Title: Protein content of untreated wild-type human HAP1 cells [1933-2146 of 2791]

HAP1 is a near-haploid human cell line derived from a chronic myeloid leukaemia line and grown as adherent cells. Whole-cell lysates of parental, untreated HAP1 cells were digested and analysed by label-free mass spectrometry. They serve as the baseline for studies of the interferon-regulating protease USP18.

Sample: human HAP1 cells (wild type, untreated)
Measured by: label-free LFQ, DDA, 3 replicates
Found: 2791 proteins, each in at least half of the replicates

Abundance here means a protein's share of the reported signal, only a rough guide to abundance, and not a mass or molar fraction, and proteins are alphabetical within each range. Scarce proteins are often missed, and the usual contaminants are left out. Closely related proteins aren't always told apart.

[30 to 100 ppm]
ACOT9 (Acyl-coenzyme A thioesterase 9, mitochondrial) [Q9Y305]; ADISSP (Adipose-secreted signaling protein) [Q9GZN8]; APIP (Methylthioribulose-1-phosphate dehydratase) [Q96GX9]; ASF1A (Histone chaperone ASF1A) [Q9Y294]; DHPS (Deoxyhypusine synthase) [P49366]; EHD4 (EH domain-containing protein 4) [Q9H223]; FADS2 (Acyl-CoA 6-desaturase) [O95864]; FLNA (Filamin-A) [P21333]; HEXA (Beta-hexosaminidase subunit alpha) [P06865]; LARP4B (La-related protein 4B) [Q92615]; NES (Nestin) [P48681]; NFYB (Nuclear transcription factor Y subunit beta) [P25208]; PCYOX1 (Prenylcysteine oxidase 1) [Q9UHG3]; PICALM (Phosphatidylinositol-binding clathrin assembly protein) [Q13492]; PLPBP (Pyridoxal phosphate homeostasis protein) [O94903]; PRRC2A (Protein PRRC2A) [P48634].
RCL1 (RNA 3'-terminal phosphate cyclase-like protein) [Q9Y2P8]; RTL8C (Retrotransposon Gag-like protein 8C) [A6ZKI3]; S100A11 (Protein S100-A11) [P31949]; SPTLC1 (Serine palmitoyltransferase 1) [O15269]; SSU72 (RNA polymerase II subunit A C-terminal domain phosphatase SSU72) [Q9NP77]; THOC3 (THO complex subunit 3) [Q96J01]; THUMPD1 (THUMP domain-containing protein 1) [Q9NXG2]; TNPO2 (Transportin-2) [O14787]; USP11 (Ubiquitin carboxyl-terminal hydrolase 11) [P51784]; UTP20 (Small subunit processome component 20 homolog) [O75691].

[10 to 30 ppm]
ABHD14B (Putative protein-lysine deacylase ABHD14B) [Q96IU4]; ACAD9 (Complex I assembly factor ACAD9, mitochondrial) [Q9H845]; ACBD3 (Golgi resident protein GCP60) [Q9H3P7]; ADAR (Double-stranded RNA-specific adenosine deaminase) [P55265]; ADD2 (Beta-adducin) [P35612]; AFDN (Afadin) [P55196]; ARFGAP2 (ADP-ribosylation factor GTPase-activating protein 2) [Q8N6H7]; ARL3 (ADP-ribosylation factor-like protein 3) [P36405]; ARMCX3 (Armadillo repeat-containing X-linked protein 3) [Q9UH62]; ASF1B (Histone chaperone ASF1B) [Q9NVP2]; ASH2L (Set1/Ash2 histone methyltransferase complex subunit ASH2) [Q9UBL3]; ASRGL1 (Isoaspartyl peptidase/L-asparaginase) [Q7L266]; ATAD2 (ATPase family AAA domain-containing protein 2) [Q6PL18]; ATG3 (Ubiquitin-like-conjugating enzyme ATG3) [Q9NT62]; ATP13A1 (Endoplasmic reticulum transmembrane helix translocase) [Q9HD20]; ATP6V1H (V-type proton ATPase subunit H) [Q9UI12]; BLTP2 (Bridge-like lipid transfer protein family member 2) [Q14667]; BST2 (Bone marrow stromal antigen 2) [Q10589]; C12orf57 (Protein C10) [Q99622]; CAB39 (Calcium-binding protein 39) [Q9Y376]; CD2BP2 (CD2 antigen cytoplasmic tail-binding protein 2) [O95400]; CD99 (CD99 antigen) [P14209]; CDC27 (Cell division cycle protein 27 homolog) [P30260]; CDK5RAP3 (CDK5 regulatory subunit-associated protein 3) [Q96JB5]; CHCHD2 (Coiled-coil-helix-coiled-coil-helix domain-containing protein 2) [Q9Y6H1]; CHURC1 (Protein Churchill) [Q8WUH1].
CLTB (Clathrin light chain B) [P09497]; CNOT2 (CCR4-NOT transcription complex subunit 2) [Q9NZN8]; COA6 (Cytochrome c oxidase assembly factor 6 homolog) [Q5JTJ3]; COPS9 (COP9 signalosome complex subunit 9) [Q8WXC6]; COX7C (Cytochrome c oxidase subunit 7C, mitochondrial) [P15954]; CRELD2 (Protein disulfide isomerase CRELD2) [Q6UXH1]; CRYM (Ketimine reductase mu-crystallin) [Q14894]; CTSZ (Cathepsin Z) [Q9UBR2]; CWC15 (Spliceosome-associated protein CWC15 homolog) [Q9P013]; CYP51A1 (Lanosterol 14-alpha demethylase) [Q16850]; DCP1A (mRNA-decapping enzyme 1A) [Q9NPI6]; DDI2 (Protein DDI1 homolog 2) [Q5TDH0]; DDRGK1 (DDRGK domain-containing protein 1) [Q96HY6]; DHX29 (ATP-dependent RNA helicase DHX29) [Q7Z478]; DHX8 (ATP-dependent RNA helicase DHX8) [Q14562]; DIMT1 (Dimethyladenosine transferase) [Q9UNQ2]; DLGAP5 (Disks large-associated protein 5) [Q15398]; DNTTIP2 (Deoxynucleotidyltransferase terminal-interacting protein 2) [Q5QJE6]; DPM1 (Dolichol-phosphate mannosyltransferase subunit 1) [O60762]; EEFSEC (Selenocysteine-specific elongation factor) [P57772]; ELOA (Elongin-A) [Q14241]; ELP2 (Elongator complex protein 2) [Q6IA86]; EPB41L2 (Band 4.1-like protein 2) [O43491]; EPB41L3 (Band 4.1-like protein 3) [Q9Y2J2]; EPN1 (Epsin-1) [Q9Y6I3]; EPS15L1 (Epidermal growth factor receptor substrate 15-like 1) [Q9UBC2].
EXOC1 (Exocyst complex component 1) [Q9NV70]; FADD (FAS-associated death domain protein) [Q13158]; FAHD1 (Oxaloacetate tautomerase FAHD1, mitochondrial) [Q6P587]; FAM98A (Protein FAM98A) [Q8NCA5]; FANCD2 (Fanconi anemia group D2 protein) [Q9BXW9]; FBXO22 (F-box only protein 22) [Q8NEZ5]; FDXR (NADPH:adrenodoxin oxidoreductase, mitochondrial) [P22570]; GALNT2 (Polypeptide N-acetylgalactosaminyltransferase 2) [Q10471]; GBF1 (Golgi-specific brefeldin A-resistance guanine nucleotide exchange factor 1) [Q92538]; GCLC (Glutamate--cysteine ligase catalytic subunit) [P48506]; GLS (Glutaminase kidney isoform, mitochondrial) [O94925]; GNA11 (Guanine nucleotide-binding protein subunit alpha-11) [P29992]; GSTK1 (Glutathione S-transferase kappa 1) [Q9Y2Q3]; HAGH (Hydroxyacylglutathione hydrolase, mitochondrial) [Q16775]; HELLS (Lymphoid-specific helicase) [Q9NRZ9]; HGS (Hepatocyte growth factor-regulated tyrosine kinase substrate) [O14964]; HIP1 (Huntingtin-interacting protein 1) [O00291]; HM13 (Signal peptide peptidase) [Q8TCT9]; IGFBP2 (Insulin-like growth factor-binding protein 2) [P18065]; ILVBL (2-hydroxyacyl-CoA lyase 2) [A1L0T0]; IMP3 (U3 small nucleolar ribonucleoprotein protein IMP3) [Q9NV31]; IMP4 (U3 small nucleolar ribonucleoprotein protein IMP4) [Q96G21]; IMPA1 (Inositol monophosphatase 1) [P29218]; IPO8 (Importin-8) [O15397]; IRGQ (Immunity-related GTPase family Q protein) [Q8WZA9]; ITM2A (Integral membrane protein 2A) [O43736].
KEAP1 (Kelch-like ECH-associated protein 1) [Q14145]; L2HGDH (L-2-hydroxyglutarate dehydrogenase, mitochondrial) [Q9H9P8]; LACTB2 (Endoribonuclease LACTB2) [Q53H82]; LAMTOR2 (Ragulator complex protein LAMTOR2) [Q9Y2Q5]; LARS2 (Leucine--tRNA ligase, mitochondrial) [Q15031]; LUC7L3 (Luc7-like protein 3) [O95232]; MAGED1 (Melanoma-associated antigen D1) [Q9Y5V3]; MAP2K2 (Dual specificity mitogen-activated protein kinase kinase 2) [P36507]; MBD3 (Methyl-CpG-binding domain protein 3) [O95983]; METAP2 (Methionine aminopeptidase 2) [P50579]; METTL13 (eEF1A lysine and N-terminal methyltransferase) [Q8N6R0]; MICOS10 (MICOS complex subunit MIC10) [Q5TGZ0]; MICOS13 (MICOS complex subunit MIC13) [Q5XKP0]; MRFAP1 (MORF4 family-associated protein 1) [Q9Y605]; MRPL1 (Large ribosomal subunit protein uL1m) [Q9BYD6]; MRPL15 (Large ribosomal subunit protein uL15m) [Q9P015]; MRPL21 (Large ribosomal subunit protein bL21m) [Q7Z2W9]; MRPL28 (Large ribosomal subunit protein bL28m) [Q13084]; MRPL4 (Large ribosomal subunit protein uL4m) [Q9BYD3]; MRPL44 (Large ribosomal subunit protein mL44) [Q9H9J2]; MRPS2 (Small ribosomal subunit protein uS2m) [Q9Y399]; MRPS25 (Small ribosomal subunit protein mS25) [P82663]; MRPS26 (Small ribosomal subunit protein mS26) [Q9BYN8]; MRPS27 (Small ribosomal subunit protein mS27) [Q92552]; MRPS35 (Small ribosomal subunit protein mS35) [P82673]; NDC1 (Nucleoporin NDC1) [Q9BTX1].
NDUFA11 (NADH dehydrogenase [ubiquinone] 1 alpha subcomplex subunit 11) [Q86Y39]; NDUFA6 (NADH dehydrogenase [ubiquinone] 1 alpha subcomplex subunit 6) [P56556]; NDUFB4 (NADH dehydrogenase [ubiquinone] 1 beta subcomplex subunit 4) [O95168]; NEK9 (Serine/threonine-protein kinase Nek9) [Q8TD19]; NOC3L (Nucleolar complex protein 3 homolog) [Q8WTT2]; NOL7 (U3 small nucleolar RNA-associated protein NOL7) [Q9UMY1]; NOP14 (Nucleolar protein 14) [P78316]; NOP9 (Nucleolar protein 9) [Q86U38]; NOSIP (Nitric oxide synthase-interacting protein) [Q9Y314]; NT5DC1 (5'-nucleotidase domain-containing protein 1) [Q5TFE4]; NUDCD3 (NudC domain-containing protein 3) [Q8IVD9]; NUFIP2 (FMR1-interacting protein NUFIP2) [Q7Z417]; NUP54 (Nucleoporin p54) [Q7Z3B4]; NUSAP1 (Nucleolar and spindle-associated protein 1) [Q9BXS6]; PARN (Poly(A)-specific ribonuclease PARN) [O95453]; PAWR (PRKC apoptosis WT1 regulator protein) [Q96IZ0]; PELO (Protein pelota homolog) [Q9BRX2]; PKN1 (Serine/threonine-protein kinase N1) [Q16512]; PLRG1 (Pleiotropic regulator 1) [O43660]; PODXL (Podocalyxin) [O00592]; POLA2 (DNA polymerase alpha subunit B) [Q14181]; POLE (DNA polymerase epsilon catalytic subunit A) [Q07864]; POLE3 (DNA polymerase epsilon subunit 3) [Q9NRF9]; POLR1G (DNA-directed RNA polymerase I subunit RPA34) [O15446]; PPP3R1 (Calcineurin subunit B type 1) [P63098]; PRPF38A (Pre-mRNA-splicing factor 38A) [Q8NAV1].
PRRC1 (Protein PRRC1) [Q96M27]; PSMF1 (Proteasome inhibitor PI31 subunit) [Q92530]; PSMG3 (Proteasome assembly chaperone 3) [Q9BT73]; PTGFRN (Prostaglandin F2 receptor negative regulator) [Q9P2B2]; QTRT1 (Queuine tRNA-ribosyltransferase catalytic subunit 1) [Q9BXR0]; RABL6 (Rab-like protein 6) [Q3YEC7]; RAD50 (DNA repair protein RAD50) [Q92878]; RBBP5 (Retinoblastoma-binding protein 5) [Q15291]; RBM17 (Splicing factor 45) [Q96I25]; RELA (Transcription factor p65) [Q04206]; REXO2 (Oligoribonuclease, mitochondrial) [Q9Y3B8]; RFC1 (Replication factor C subunit 1) [P35251]; RFC3 (Replication factor C subunit 3) [P40938]; RNASEH2C (Ribonuclease H2 subunit C) [Q8TDP1]; RSRC2 (Arginine/serine-rich coiled-coil protein 2) [Q7L4I2]; RTCA (RNA 3'-terminal phosphate cyclase) [O00442]; SACM1L (Phosphatidylinositol-3-phosphatase SAC1) [Q9NTJ5]; SAFB2 (Scaffold attachment factor B2) [Q14151]; SAMM50 (Sorting and assembly machinery component 50 homolog) [Q9Y512]; SCAMP2 (Secretory carrier-associated membrane protein 2) [O15127]; SEC24A (Protein transport protein Sec24A) [O95486]; SH3BGRL3 (SH3 domain-binding glutamic acid-rich-like protein 3) [Q9H299]; SH3GLB1 (Endophilin-B1) [Q9Y371]; SH3PXD2B (SH3 and PX domain-containing protein 2B) [A1X283]; SKIC3 (Superkiller complex protein 3) [Q6PGP7]; SLC38A5 (Sodium-coupled neutral amino acid transporter 5) [Q8WUX1].
SLC7A1 (High affinity cationic amino acid transporter 1) [P30825]; SLK (STE20-like serine/threonine-protein kinase) [Q9H2G2]; SNAP29 (Synaptosomal-associated protein 29) [O95721]; SNX27 (Sorting nexin-27) [Q96L92]; SPG21 (Maspardin) [Q9NZD8]; SPTLC2 (Serine palmitoyltransferase 2) [O15270]; STAM (Signal transducing adapter molecule 1) [Q92783]; STOM (Stomatin) [P27105]; SURF4 (Surfeit locus protein 4) [O15260]; TCAF1 (TRPM8 channel-associated factor 1) [Q9Y4C2]; TCOF1 (Treacle protein) [Q13428]; TELO2 (Telomere length regulation protein TEL2 homolog) [Q9Y4R8]; TFCP2 (Alpha-globin transcription factor CP2) [Q12800]; THOC1 (THO complex subunit 1) [Q96FV9]; TIMM23/TIMM23B (Mitochondrial import inner membrane translocase subunit Tim23) [O14925]; TIMM8B (Mitochondrial import inner membrane translocase subunit Tim8 B) [Q9Y5J9]; TPP1 (Tripeptidyl-peptidase 1) [O14773]; TRAPPC3 (Trafficking protein particle complex subunit 3) [O43617]; TRIM22 (E3 ubiquitin-protein ligase TRIM22) [Q8IYM9]; TRIP10 (Cdc42-interacting protein 4) [Q15642]; TST (Thiosulfate sulfurtransferase) [Q16762]; TTK (Dual specificity protein kinase TTK) [P33981]; TXNDC9 (Thioredoxin domain-containing protein 9) [O14530]; UBXN7 (UBX domain-containing protein 7) [O94888]; USP47 (Ubiquitin carboxyl-terminal hydrolase 47) [Q96K76]; UTP14A (U3 small nucleolar RNA-associated protein 14 homolog A) [Q9BVJ6].
WDR4 (tRNA (guanine-N(7)-)-methyltransferase non-catalytic subunit WDR4) [P57081]; YKT6 (Synaptobrevin homolog YKT6) [O15498]; ZC3H14 (Zinc finger CCCH domain-containing protein 14) [Q6PJT7]; ZC3HAV1L (Zinc finger CCCH-type antiviral protein 1-like) [Q96H79]; ZNF622 (Cytoplasmic 60S subunit biogenesis factor ZNF622) [Q969S3]; ZPR1 (Zinc finger protein ZPR1) [O75312].